# MRPS5 Small ribosomal subunit protein uS5m in Saccharomyces cerevisiae [P33759]

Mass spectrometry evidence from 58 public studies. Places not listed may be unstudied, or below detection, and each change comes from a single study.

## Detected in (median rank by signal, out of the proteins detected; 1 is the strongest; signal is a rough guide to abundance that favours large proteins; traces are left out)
- cultured cells — rank 1500 of 3600 (49 studies, middle half 1000 to 2000)

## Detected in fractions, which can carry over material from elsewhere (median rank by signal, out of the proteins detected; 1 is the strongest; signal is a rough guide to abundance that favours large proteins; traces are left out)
- cultured cells, mitochondria — rank 210 of 2600 (5 studies, 190 to 410)
- cultured cells, 3,000 g pellet — rank 740 of 3900 (1 study)
- cultured cells, 1,000 g pellet — rank 920 of 3900 (1 study)
- cultured cells, chromatin — rank 1000 of 4000 (1 study)

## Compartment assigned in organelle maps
- mitochondrion — yeast cells

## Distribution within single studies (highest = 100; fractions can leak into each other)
- fractions of cultured cells: carbonate-washed membranes 100, crude membranes 81, whole 49, ER membranes, Rtn1 immunoisolation 12
- fractions of cultured cells: 3,000 g pellet 100, 1,000 g pellet 68, 6,000 g pellet 24

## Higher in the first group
- ethanol vs glucose as carbon source, wild type, in Saccharomyces cerevisiae cells: 1.8x (n=4)
- oleate vs glucose as carbon source, in whole cells of Saccharomyces cerevisiae strain BY4741: 2x (n=4)

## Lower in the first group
- ups1Δ vs wild type, in Saccharomyces cerevisiae cells grown in synthetic complete glucose medium: 2.2x (n=4)
- 2 h recovery vs YPE growth, wild type, in Saccharomyces cerevisiae cells: 1.6x (n=3)
- 10 h vs 0 h in sporulation medium, in diploid SK1 budding yeast cells: 1.7x (n=3)
- PAN3 deletion vs wild type, in Saccharomyces cerevisiae cells: 1.6x (n=4)
- 37 °C vs 23 °C in wild type, in mitochondria isolated from Saccharomyces cerevisiae YPH499 cells: 2x (n=4)

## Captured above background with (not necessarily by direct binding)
- HA-PUB1 WT pull-down vs background control pull-down, in anti-HA pull-downs from Saccharomyces cerevisiae cell lysates: 26x (n=5)
- HA-PUB1 mutant N pull-down vs background control pull-down, in anti-HA pull-downs from Saccharomyces cerevisiae cell lysates: 3x (n=5)
- Prp43-TAP pull-down vs untagged control pull-down, in TAP pull-downs from Saccharomyces cerevisiae BY4741 cells grown in YPD: quantified only in Prp43-TAP (n=4)
- FLAG-tagged Jlp2 pull-down vs HA-tagged Jlp2 control, in anti-FLAG pull-downs from Saccharomyces cerevisiae cells: 16x (n=4)
- Phb2-FLAG pull-down vs untagged wild-type control, LDS elution, in anti-FLAG pull-downs from lysed mitochondria of Saccharomyces cerevisiae: 7.4x (n=3)

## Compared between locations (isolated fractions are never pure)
- pellet vs supernatant fraction, unstressed, in high-speed sedimentation fractions of cross-linked lysate of Saccharomyces cerevisiae cells expressing Myc-tagged Tpk3: 1.8x higher (n=3)